# Mus musculus Atg16l1 (Autophagy-related protein 16-1)

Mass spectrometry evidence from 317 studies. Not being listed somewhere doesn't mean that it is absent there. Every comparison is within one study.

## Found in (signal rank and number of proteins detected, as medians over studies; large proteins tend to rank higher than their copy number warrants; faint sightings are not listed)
MII oocytes	no. 320 of 5200 (3 studies, 300 to 520)
late 2-cell embryo	no. 360 of 5200 (2 studies, 270 to 450)
late 1-cell embryo	no. 400 of 5200 (2 studies, 310 to 480)
full-grown oocytes	no. 330 of 3200 (2 studies, 250 to 400)
1-cell embryo	no. 280 of 2000 (2 studies, 250 to 310)
germinal vesicle oocytes	no. 380 of 3800 (2 studies, 310 to 460)
metaphase II oocytes	no. 260 of 1600 (1 study)
8-cell embryo	no. 290 of 1900 (4 studies, 270 to 510)
4-cell embryo	no. 280 of 1700 (4 studies, 270 to 420)
2-cell embryo	no. 310 of 1800 (2 studies, 290 to 320)
oocytes	no. 330 of 2000 (8 studies, middle half 260 to 700)
mini-oocytes	no. 680 of 6000 (1 study)
morula	no. 490 of 2400 (4 studies, 300 to 600)
oocytes and preimplantation embryos	no. 630 of 2600 (1 study)
spinal cord macrophages	no. 1400 of 8400 (1 study)
Hepa 1-6 cells	no. 1700 of 7800 (1 study)
blastocyst	no. 1500 of 4200 (3 studies, 1400 to 1900)
midbrain	no. 1700 of 5100 (1 study)
MH22a cells	no. 2000 of 6300 (1 study)
spermatogonia	no. 2000 of 5900 (2 studies, 1800 to 2200)
spermatocytes	no. 2200 of 7000 (1 study)
reticulocytes	no. 1300 of 2500 (1 study)
cerebral cortex	no. 2200 of 6600 (5 studies, 2100 to 2800)
NSC-34 cells	no. 2200 of 6300 (1 study)
nucleus pulposus	no. 1800 of 4300 (1 study)
N9 microglia	no. 2300 of 6300 (1 study)
dentate gyrus	no. 2100 of 4700 (1 study)
cortical astrocytes	no. 2500 of 6500 (1 study)
brain endothelial cells	no. 2300 of 5500 (1 study)
cortical neurons (Mus musculus with West Nile virus)	no. 2200 of 4800 (1 study)
striatum	no. 2600 of 6500 (5 studies, 1600 to 4100)
thalamus	no. 3000 of 8800 (1 study)
naive CD4+ T cells	no. 2000 of 3800 (1 study)
pancreas	no. 2800 of 7400 (2 studies, 1600 to 4000)
glomeruli	no. 3300 of 9700 (1 study)
bone marrow inflammatory monocytes	no. 2800 of 6700 (1 study)
liver sinusoidal endothelial cells	no. 2800 of 6500 (1 study)
cultured microglia	no. 2900 of 7000 (1 study)
activated CD4+ T cells	no. 2400 of 4600 (2 studies, 1900 to 2900)
kidney glomerulus	no. 3300 of 8800 (1 study)
ML-1 cells	no. 3000 of 7000 (1 study)
sublingual gland	no. 2200 of 3900 (1 study)
prefrontal cortex	no. 2700 of 5600 (4 studies, 2000 to 3300)
testis	no. 3400 of 8400 (3 studies, 2900 to 4700)
heart	no. 2900 of 5900 (5 studies, 1700 to 3700)
lung fibroblasts	no. 3200 of 7100 (1 study)
heart left ventricle	no. 2700 of 5000 (3 studies, 2400 to 2900)
colon epithelial cells	no. 3200 of 7300 (2 studies, 2300 to 4100)
cortical neurons	no. 3000 of 6200 (4 studies, 2200 to 3200)
bEnd.3 cells	no. 2800 of 5300 (2 studies, 2500 to 3100)
embryonic fibroblasts	no. 3100 of 6800 (10 studies, middle half 2400 to 4100)
muscle stem cells	no. 3200 of 6900 (1 study)
podocytes	no. 3400 of 7400 (1 study)
epididymal white adipose tissue	no. 2900 of 5500 (4 studies, 2000 to 4100)
Th2 cells	no. 3300 of 7200 (2 studies, 3100 to 3600)
liver endothelial cells	no. 2500 of 4100 (1 study)
kidney tubules	no. 3100 of 6100 (2 studies, 2700 to 3500)
thoracic aorta	no. 3500 of 7900 (1 study)
MutuDC cells	no. 3200 of 6400 (1 study)
femur	no. 3200 of 6200 (1 study)
pluripotent stem cells	no. 3400 of 7000 (1 study)
submandibular gland	no. 2500 of 3900 (1 study)
visceral adipose tissue	no. 3300 of 6400 (2 studies, 2600 to 3900)
embryonic stem cells	no. 3100 of 5600 (15 studies, middle half 2800 to 3200)
bone marrow-derived macrophages	no. 3200 of 6300 (6 studies, 820 to 4100)
right atrium	no. 3000 of 5500 (2 studies, 2700 to 3400)
liver	no. 3100 of 5700 (50 studies, middle half 2400 to 3700)
hippocampus	no. 3200 of 5900 (14 studies, middle half 2600 to 3900)
MIN6 cells	no. 3800 of 8300 (1 study)
cerebellum	no. 3400 of 6700 (4 studies, 2600 to 4400)
left atrium	no. 3000 of 5300 (2 studies, 2600 to 3400)
brain	no. 3200 of 6000 (25 studies, middle half 2600 to 3600)
cultured hippocampal neurons	no. 2800 of 4400 (1 study)
pancreatic islets	no. 3600 of 7200 (4 studies, 3000 to 4500)
bone marrow neutrophils	no. 2800 of 4200 (1 study)
lung neutrophils	no. 2700 of 4200 (1 study)
left ventricle	no. 3000 of 4900 (3 studies, 2200 to 3000)
iKras PDAC cells	no. 3000 of 5100 (1 study)
hypothalamus	no. 3500 of 6700 (4 studies, 2700 to 3800)
primary myoblasts	no. 3300 of 6000 (1 study)
NIH-3T3 cells	no. 3500 of 6800 (2 studies, 3200 to 3900)
retina	no. 3700 of 7300 (3 studies, 3000 to 4100)
subcutaneous adipose tissue	no. 4000 of 8700 (1 study)
diaphragm	no. 3400 of 6100 (1 study)
B16 cells	no. 3200 of 5600 (1 study)
immortalized macrophages	no. 3100 of 4900 (1 study)
pancreatic cancer organoids	no. 3100 of 5100 (1 study)
peritoneal macrophages	no. 3600 of 6800 (1 study)
right ventricle	no. 3100 of 4900 (2 studies, 2900 to 3200)
microglia	no. 3700 of 6800 (4 studies, 1800 to 4200)
pelvis	no. 3500 of 6100 (1 study)
kidney	no. 3400 of 5900 (12 studies, middle half 3100 to 3700)
jejunum	no. 3900 of 7600 (2 studies, 2500 to 5400)
round spermatids	no. 3800 of 7000 (1 study)
adipose tissue	no. 3600 of 6500 (1 study)
nucleus accumbens	no. 3300 of 5400 (1 study)
activated splenocytes	no. 3200 of 5000 (1 study)
C2C12 cells	no. 3900 of 7200 (1 study)
B cells	no. 3800 of 7200 (2 studies, 3200 to 4500)
spleen	no. 4200 of 8500 (4 studies, 4000 to 4900)
BV-2 cells	no. 4100 of 8100 (1 study)
neuroblastoma tumor	no. 4100 of 8200 (2 studies, 3500 to 4800)
B16-F10 cells	no. 3900 of 7400 (1 study)
primary hepatocytes	no. 3200 of 4900 (2 studies)
retinal progenitor cells	no. 3200 of 4700 (1 study)
ovary	no. 3900 of 6900 (2 studies, 3600 to 4200)
natural killer cells	no. 3200 of 4600 (1 study)
IMG microglial cells	no. 4200 of 7700 (2 studies, 3500 to 4800)
mast cells	no. 3800 of 6600 (1 study)
pancreatic cancer cells	no. 4000 of 7100 (1 study)
CD8+ T cells	no. 4000 of 7100 (7 studies, 3000 to 4700)
LM3 cells	no. 3600 of 5800 (1 study)
forearm bone	no. 3800 of 6400 (1 study)
lung	no. 3900 of 6600 (8 studies, middle half 3300 to 4800)
forebrain	no. 4200 of 7600 (1 study)
tenocytes	no. 3800 of 6200 (1 study)
LLC cells	no. 3600 of 5500 (1 study)
gonadal adipose tissue	no. 3900 of 6400 (1 study)
Ba/F3 cells	no. 3700 of 5700 (1 study)
cytotoxic T cells	no. 4000 of 6600 (1 study)
pericytes	no. 3500 of 5000 (1 study)
lymph node T cells	no. 4100 of 7000 (1 study)
mIMCD3 cells	no. 3700 of 5400 (1 study)
CD4+ T cells	no. 4200 of 7200 (4 studies, 2200 to 5000)
embryonic cerebral cortex	no. 3600 of 5300 (1 study)
gastruloids	no. 3700 of 5500 (1 study)
activated B cells	no. 4400 of 7800 (2 studies, 4100 to 4800)
hepatoma cells	no. 4700 of 8600 (1 study)
primary neurons	no. 4900 of 9200 (1 study)
subcutaneous white adipose tissue	no. 4000 of 6100 (3 studies, 3600 to 4800)
thymus	no. 4600 of 8000 (1 study)
sciatic nerve	no. 4300 of 7000 (3 studies, 3500 to 4500)
blood progenitor cells	no. 4700 of 8300 (1 study)
immortalized bone marrow-derived macrophages	no. 3900 of 5700 (2 studies, 3500 to 4300)
preosteoclasts	no. 3900 of 5600 (1 study)
BMA3.1A7 cells	no. 3900 of 5500 (1 study)
hippocampal neurons	no. 4600 of 8000 (1 study)
Neuro-2a cells	no. 4500 of 7200 (2 studies)
dorsal root ganglion	no. 4700 of 7900 (3 studies, 3400 to 5300)
somites	no. 4600 of 7500 (1 study)
astrocytes	no. 4400 of 6800 (2 studies, 4200 to 4500)
brown adipose tissue	no. 4100 of 6100 (3 studies, 2100 to 4200)
gonadal white adipocytes	no. 4700 of 7600 (1 study)
posterior presomitic mesoderm	no. 4600 of 7400 (1 study)
J774A.1 cells	no. 4100 of 5900 (1 study)
fibroblasts	no. 4800 of 7900 (1 study)
large intestine	no. 4700 of 7300 (1 study)
anterior presomitic mesoderm	no. 4800 of 7500 (1 study)
stomach	no. 4900 of 7400 (2 studies)
colon	no. 5500 of 9400 (2 studies, 5300 to 5700)
embryo head	no. 4900 of 7400 (1 study)
T cells	no. 5000 of 7400 (1 study)
spinal cord stem cell cultures	no. 5400 of 7700 (1 study)

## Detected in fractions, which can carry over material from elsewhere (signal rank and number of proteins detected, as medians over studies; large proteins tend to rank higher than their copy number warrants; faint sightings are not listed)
brain microvessels, microvascular fragments	no. 1400 of 9100 (1 study)
hippocampus, cytosol	no. 2100 of 7800 (1 study)
cerebral cortex, synaptoneurosomes	no. 2300 of 8600 (1 study)

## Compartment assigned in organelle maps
cytoplasm	liver

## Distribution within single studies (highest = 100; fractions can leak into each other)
metaphase II oocytes 100, 4-cell embryo 94, 8-cell embryo 92, 2-cell embryo 84, down to blastocyst 6
4-cell embryo 100, late 2-cell embryo 95, late 1-cell embryo 88, 8-cell embryo 85, down to blastocyst 28
cultured microglia 100, BV-2 cells 41, microglia 8
fractions of neural stem cells: cytosol 100, whole 65, nucleus 25

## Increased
trametinib plus nintedanib (3 days) vs untreated, in secreted proteins in concentrated culture supernatant of mouse 9091 pancreatic cancer cells: 1.5× (n=3)
Elp3 knockout vs control, both with 50 nM rapamycin, in mouse EPP2 pancreatic cancer cells with doxycycline-induced Cas9: 1.5× (n=5)
ethanol vs untreated, in Bbs4 knockout cells, in mouse kidney medullary (KM) cells: quantified only in Bbs4 KO EtOH (n=3)
Apc/Smad4 intestinal cancer cachexia vs wild-type littermates, females, in liver of C57BL/6N-background mice: 1.4× (n=2)
Apc/Smad4 intestinal cancer cachexia vs wild-type littermates, males, in liver of C57BL/6N-background mice: 1.4× (n=2)
p62 S351A knock-in vs p62 wild type, both with hepatocyte Atg7 knockout, in cytoplasmic fraction of livers from 3-month-old C57BL/6 mice: 2.1×
p62 T352A knock-in vs p62 wild type, both with hepatocyte Atg7 knockout, in cytoplasmic fraction of livers from 3-month-old C57BL/6 mice: 2.2×
Neisseria OMVs (50 µg/mL, 24 h) vs PBS, in mouse macrophages in culture: 2.6× (n=3)
postnatal day 5 vs day 2, in oocytes isolated from mouse ovaries: 4.1× (n=6)
postnatal day 15 vs day 10, in oocytes isolated from mouse ovaries: 2× (n=6)
dietary restriction vs ad libitum feeding, in small intestinal crypts of young mice: 2.8× (n=4)

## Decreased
blastocyst vs full-grown oocyte, in blastocysts from C57BL/6J female x PWK/PhJ male mice, cultured in vitro from 8-cell embryos vs full-grown oocytes of C57BL/6J female mice: 9.6× (n=2)
CYLD-deficient vs wild-type, day 3 of reprogramming, in mouse embryonic fibroblasts and early iPSC colonies during reprogramming with Yamanaka factors: 3× (n=3)
CYLD-deficient vs wild-type, day 4 of reprogramming, in mouse embryonic fibroblasts and early iPSC colonies during reprogramming with Yamanaka factors: 5× (n=3)
48 h vs 0 h, in mouse embryonic stem cell-derived gastruloids: 1.7× (n=3)
72 h vs 0 h, in mouse embryonic stem cell-derived gastruloids: 1.7× (n=3)
96 h vs 0 h, in mouse embryonic stem cell-derived gastruloids: 1.8× (n=3)
hepatocyte-specific Atg7 knockout vs control, in cytoplasmic fraction of livers from 3-month-old C57BL/6 mice: 4.1×
hepatocyte Atg7 knockout with p62 S351A vs control, in cytoplasmic fraction of livers from 3-month-old C57BL/6 mice: 2.4×
hepatocyte Atg7 knockout with p62 T352A vs control, in cytoplasmic fraction of livers from 3-month-old C57BL/6 mice: 1.9×
4F mini-oocytes (day 21) vs in vivo fully grown oocytes, in oocyte-like cells (mini-oocytes) induced in culture from mouse embryonic stem cells vs fully grown oocytes collected from ovaries of mice: 2.1× (n=3)
8F mini-oocytes (day 21) vs in vivo fully grown oocytes, in oocyte-like cells (mini-oocytes) induced in culture from mouse embryonic stem cells vs fully grown oocytes collected from ovaries of mice: 2× (n=3)

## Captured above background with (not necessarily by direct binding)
LysoTag lysosome IP vs mock IP, VPS35 D620N, in anti-HA pull-downs from immortalized mouse embryonic fibroblasts: quantified only in D620N lysosome IP (n=6)

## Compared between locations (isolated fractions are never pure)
isolated brain endothelial cells vs full brain tissue, in Mus musculus: 1.6× lower (n=4)
cerebellum vs frontal cortex, in Mus musculus: 1.5× lower (n=8)
kidney vs brain, in Mus musculus: 1.6× lower (n=2)
kidney vs brain, in Mus musculus: 1.3× lower (n=2)
kidney vs liver, ZT4, in Mus musculus nuclear extract: 1.6× lower (n=3)
kidney vs liver, ZT10, in Mus musculus nuclear extract: 1.8× lower (n=3)
nucleus vs whole cell input, in mouse neural stem cells: 2.6× lower (n=4)
nucleus vs cytosol, in mouse neural stem cells: 4.1× lower (n=4)

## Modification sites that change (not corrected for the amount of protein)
S269 phosphorylation (Q8C0J2): insulin stimulation vs no insulin, both untreated, in 3T3-L1 adipocytes differentiated in culture from fibroblasts: 2× lower (n=4)
S269 phosphorylation (Q8C0J2): insulin (100 nM, 10 min) vs no insulin, in dexamethasone-treated cells, in mouse 3T3-L1 adipocytes differentiated in culture: 1.9× lower (n=4)
S269 phosphorylation (Q8C0J2): chronic insulin vs untreated, both insulin-stimulated, in mouse 3T3-L1 adipocytes differentiated in culture: 2.1× lower (n=4)
S287 phosphorylation (Q8C0J2): BCNU and auranofin (2 h) vs untreated, both stimulated with insulin, in 3T3-L1 adipocytes differentiated in culture from fibroblasts: 3.2× higher (n=4)
S287 phosphorylation (Q8C0J2): insulin (100 nM, 10 min) vs no insulin, in dexamethasone-treated cells, in mouse 3T3-L1 adipocytes differentiated in culture: 2.1× higher (n=4)
S287 phosphorylation (Q8C0J2): insulin (100 nM, 10 min) vs no insulin, in MPQ-treated cells, in mouse 3T3-L1 adipocytes differentiated in culture: 2× higher (n=4)
S287 phosphorylation (Q8C0J2): insulin (100 nM, 10 min) vs no insulin, in antimycin A-treated cells, in mouse 3T3-L1 adipocytes differentiated in culture: 1.8× higher (n=4)
S287 phosphorylation (Q8C0J2): TNF vs untreated, both insulin-stimulated, in mouse 3T3-L1 adipocytes differentiated in culture: 1.7× lower (n=4)
S287 phosphorylation (Q8C0J2): ruxolitinib and EPO vs EPO alone, wild-type JAK2, in mouse Ba/F3 pro-B cells expressing JAK2: 2.8× lower (n=4)
S287 phosphorylation (Q8C0J2): long-acting glucagon analogue vs vehicle, chow diet, in liver of mice: 1.6× higher (n=4)
S287 phosphorylation (Q8C0J2): 450 mOsm/l medium vs 350 mOsm/l control, both at 37 °C, in quiescent primary lung fibroblasts from mice, grown to confluence in culture: 1.6× higher (n=2)
S287 phosphorylation (Q8C0J2): norepinephrine (30 min) vs untreated, in isolated pancreatic islets of mice: 1.5× lower (n=3)